## aap-1 Phosphoinositide 3-kinase adapter subunit in Caenorhabditis elegans

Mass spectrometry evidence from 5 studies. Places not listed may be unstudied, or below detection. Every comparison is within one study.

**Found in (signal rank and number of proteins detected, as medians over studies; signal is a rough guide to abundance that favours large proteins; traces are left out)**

whole organism | rank 3100 of 5100 (2 studies, 2800 to 3400)
whole animal | rank 3800 of 6000 (1 study)

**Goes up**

cisplatin (300 ug/ml, 6 h) vs untreated, in sek-1 mutants, in 1-day-old adult Caenorhabditis elegans sek-1 mutant worms: 1.5-fold (n=4)

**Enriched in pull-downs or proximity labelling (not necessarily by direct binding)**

Sip1 pull-down vs pre-immune serum control, at 20 °C, in antiserum co-immunoprecipitations from lysate of mixed-stage Caenorhabditis elegans worms: 2.3-fold (n=3)
Hsp16.2 pull-down vs pre-immune serum control, at 20 °C, in antiserum co-immunoprecipitations from lysate of mixed-stage Caenorhabditis elegans worms: 3.7-fold (n=3)